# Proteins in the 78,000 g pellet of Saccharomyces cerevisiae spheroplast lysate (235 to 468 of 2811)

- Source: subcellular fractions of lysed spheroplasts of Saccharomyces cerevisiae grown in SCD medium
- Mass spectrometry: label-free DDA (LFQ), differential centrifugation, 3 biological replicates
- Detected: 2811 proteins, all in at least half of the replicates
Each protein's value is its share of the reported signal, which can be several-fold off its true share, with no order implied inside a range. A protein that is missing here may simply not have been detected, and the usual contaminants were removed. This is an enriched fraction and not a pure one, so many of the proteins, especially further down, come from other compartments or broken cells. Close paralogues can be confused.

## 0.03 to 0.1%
- HCR1: known location: cytoplasm
- NEW1: known location: cytoplasm and nucleus
- RPA135: known location: nucleus and nucleolus
- RPA49: known location: nucleus and nucleolus
- RRP12: known location: cytoplasm and nucleus
- SRP40
- TIF11
- TIF5
- YPK3: known location: cytoplasm

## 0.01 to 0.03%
- ACT1: known location: cytoplasm and cytoskeleton
- AGE2: known location: cytoplasm and Golgi
- AHP1: known location: cytoplasm
- ALB1: known location: cytoplasm and nucleus
- ALD6: known location: cytoplasm
- AMD1
- APL5: known location: Golgi and cytoplasmic vesicle
- ARC19: known location: cytoplasm and cytoskeleton
- ARC35: known location: cytoplasm and cytoskeleton
- ARO1: known location: cytoplasm
- ARP2: known location: cytoplasm and cytoskeleton
- BDF1: known location: nucleus
- BLM10: known location: nucleus and cytoplasm
- BMH1
- BMS1: known location: cytoplasm and nucleus
- BUD23: known location: cytoplasm and nucleus
- CAF20: known location: cytoplasm
- CAM1: known location: cytoplasm and nucleus
- CCT2: known location: cytoplasm
- CCT3: known location: cytoplasm
- CCT4: known location: cytoplasm
- CCT5: known location: cytoplasm
- CCT7: known location: cytoplasm
- CCT8: known location: cytoplasm
- CIN8: known location: cytoplasm and cytoskeleton
- CKA2
- CMD1: known location: cytoplasm and cytoskeleton
- CPR1: known location: cytoplasm and nucleus
- CPR6: known location: cytoplasm
- CPS1: known location: vacuole
- CRN1
- CRP1
- DBP5: known location: cytoplasm and nucleus
- DBP9: known location: nucleus and nucleolus
- DEF1: known location: cytoplasm and nucleus
- DIM1: known location: cytoplasm and nucleus
- DIP2: known location: nucleus and nucleolus
- DIS3: known location: cytoplasm and mitochondrion
- DOM34: known location: cytoplasm
- DRS1: known location: nucleus and nucleolus
- DST1: known location: nucleus
- ECM16: known location: nucleus and nucleolus
- EMG1: known location: nucleus and nucleolus
- EMP24: known location: endoplasmic reticulum and Golgi
- EMP47: known location: Golgi and endoplasmic reticulum
- EMP70: known location: endosome membrane and vacuole
- ERP1: known location: endoplasmic reticulum
- ERP2: known location: endoplasmic reticulum
- ERV14: known location: endoplasmic reticulum and Golgi
- ERV25: known location: endoplasmic reticulum and Golgi
- ESF1: known location: nucleus and nucleolus
- ESS1: known location: cytoplasm and nucleus
- FKS1: known location: mitochondrion and cell membrane
- GCN1: known location: cytoplasm
- GCN20
- GDA1: known location: Golgi
- GDH1
- GGA2: known location: Golgi
- GLC7: known location: cytoplasm and nucleus
- GLR1: known location: cytoplasm and nucleus
- GLT1
- GPP1: known location: cytoplasm and nucleus
- GSP1: known location: nucleus
- HAS1: known location: nucleus and nucleolus
- HBS1: known location: cytoplasm
- HCA4: known location: nucleus and nucleolus
- HEM13: known location: cytoplasm
- HGH1
- HOM2: known location: cytoplasm and cytosol
- HRK1: known location: cytoplasm
- HRP1: known location: cytoplasm and nucleus
- HSC82: known location: cytoplasm and mitochondrion
- HTZ1: known location: nucleus and chromosome
- IMD2: known location: cytoplasm
- IMP3: known location: nucleus and nucleolus
- IPI3: known location: nucleus
- KES1: known location: cytoplasm and Golgi
- KIN3
- KRE2: known location: Golgi
- KRR1: known location: nucleus and nucleolus
- KRS1: known location: cytoplasm
- KTR1: known location: Golgi
- LCP5: known location: nucleus and nucleolus
- LOC1: known location: nucleus and nucleolus
- LSG1: known location: cytoplasm
- LSM12: known location: cytoplasm and nucleus
- LSO2: known location: nucleus and cytoplasm
- LYS1: known location: peroxisome
- LYS20: known location: cytoplasm
- LYS21: known location: mitochondrion
- MAK11: known location: nucleus and nucleolus
- MAK16: known location: nucleus
- MAK5: known location: nucleus and nucleolus
- MAP2: known location: cytoplasm
- MCK1
- MCM3: known location: nucleus
- MDM20: known location: cytoplasm
- MDY2: known location: cytoplasm and cytosol
- MET6
- MLC1: known location: bud neck and bud tip
- MNN5: known location: Golgi
- MPP10: known location: nucleus and nucleolus
- MPT5: known location: cytoplasm
- MTR4: known location: nucleus
- NAT1: known location: cytoplasm
- NCL1: known location: nucleus and nucleolus
- NHP6B: known location: nucleus and chromosome
- NIP7: known location: cytoplasm and nucleus
- NKP1: known location: nucleus and chromosome
- NMD3: known location: cytoplasm and nucleus
- NOB1: known location: cytoplasm and nucleus
- NOC2: known location: nucleus and nucleolus
- NOC3: known location: nucleus and nucleolus
- NOG2: known location: nucleus and nucleolus
- NOP12: known location: nucleus and nucleolus
- NOP13: known location: nucleus and nucleolus
- NOP16: known location: nucleus and nucleolus
- NOP4: known location: nucleus and nucleolus
- NOP53: known location: nucleus and nucleolus
- NOP9: known location: nucleus and nucleolus
- NSA1: known location: nucleus and nucleolus
- NSA2: known location: nucleus and nucleolus
- NUG1: known location: nucleus
- PGI1: known location: cytoplasm and cytosol
- PMA1/PMA2: known location: cell membrane
- PNO1: known location: cytoplasm and nucleus
- POL5: known location: nucleus and nucleolus
- PRP45: known location: nucleus
- PRS1: known location: cytoplasm
- PRS3: known location: cytoplasm
- PRS4: known location: cytoplasm
- PSA1: known location: cytoplasm
- PUB1: known location: cytoplasm and nucleus
- PUF6: known location: bud tip and nucleus
- PWP1
- PWP2: known location: nucleus and nucleolus
- REI1: known location: cytoplasm
- RER1: known location: Golgi
- RFC2: known location: nucleus
- RFC4: known location: nucleus
- RFC5: known location: nucleus
- RIO1: known location: cytoplasm
- RIX1: known location: nucleus
- RLP24: known location: cytoplasm and nucleus
- RLP7: known location: nucleus and nucleolus
- RNQ1: known location: cytoplasm and nucleus
- RPA12: known location: nucleus and nucleolus
- RPA43: known location: nucleus and nucleolus
- RPB10: known location: nucleus and nucleolus
- RPB5: known location: nucleus
- RPC10: known location: nucleus and nucleolus
- RPC19: known location: nucleus and nucleolus
- RPF1: known location: nucleus and nucleolus
- RPF2: known location: nucleus and nucleolus
- RPL15B: known location: cytoplasm
- RPN6
- RPS9A: known location: cytoplasm and nucleus
- RRB1: known location: nucleus
- RRP1: known location: nucleus and nucleolus
- RRP15: known location: nucleus and nucleolus
- RRP3: known location: nucleus
- RRP6: known location: nucleus and nucleolus
- RRP9: known location: nucleus and nucleolus
- RRS1: known location: nucleus
- RSA3: known location: nucleus and nucleolus
- RSA4: known location: nucleus and nucleolus
- RVS161: known location: cytoplasm and cytoskeleton
- RVS167: known location: cytoplasm and cytoskeleton
- SAH1
- SAR1: known location: cytoplasmic vesicle and copii-coated vesicle membrane
- SCO1: known location: mitochondrion
- SDA1: known location: nucleus and nucleolus
- SDO1: known location: cytoplasm and nucleus
- SEC13: known location: cytoplasmic vesicle and copii-coated vesicle membrane
- SEC21: known location: cytoplasm and Golgi
- SEC22: known location: membrane and endoplasmic reticulum
- SGV1: known location: nucleus
- SMC3: known location: nucleus and chromosome
- SOF1: known location: nucleus and nucleolus
- SPB1: known location: nucleus and nucleolus
- SPO14
- SPT16: known location: nucleus and chromosome
- SPT5: known location: nucleus and mitochondrion
- SRM1: known location: nucleus
- SSA1: known location: cytoplasm and secreted
- SSF1: known location: nucleus and nucleolus
- SSP120
- TDA3: known location: cytoplasm and late endosome
- TIF4631: known location: cytoplasm and p-body
- TKL1
- TMA108: known location: cytoplasm
- TMA22: known location: cytoplasm
- TMA46: known location: cytoplasm
- TPA1: known location: nucleus
- TPI1
- TSR1: known location: cytoplasm and nucleus
- TY1A-PL/TY1A-LR2/TY1A-ER1/…: known location: cytoplasm
- TY1B-JR2: known location: cytoplasm and nucleus
- TY2B-C: known location: cytoplasm and nucleus
- URA2: known location: cytoplasm
- URA7
- URB1: known location: nucleus and nucleolus
- UTP10: known location: nucleus and nucleolus
- UTP13: known location: nucleus and nucleolus
- UTP15: known location: nucleus and nucleolus
- UTP18: known location: nucleus and nucleolus
- UTP21: known location: nucleus and nucleolus
- UTP22: known location: nucleus and nucleolus
- UTP5: known location: nucleus and nucleolus
- UTP7: known location: nucleus and nucleolus
- UTP8: known location: nucleus and nucleolus
- VMA2: known location: vacuole
- XRN1: known location: cytoplasm and perinuclear region
- YCR016W
- YCR087C-A: known location: nucleus and nucleolus
- YGR126W
- YHB1: known location: cytoplasm
- YIP3: known location: Golgi and peroxisome
- YLR419W: known location: cytoplasm
- YPL225W: known location: cytoplasm
- YPT1: known location: endoplasmic reticulum and Golgi
- YRB1: known location: cytoplasm and nucleus
- YTM1: known location: nucleus and nucleolus
- ZEO1: known location: cell membrane
- ZWF1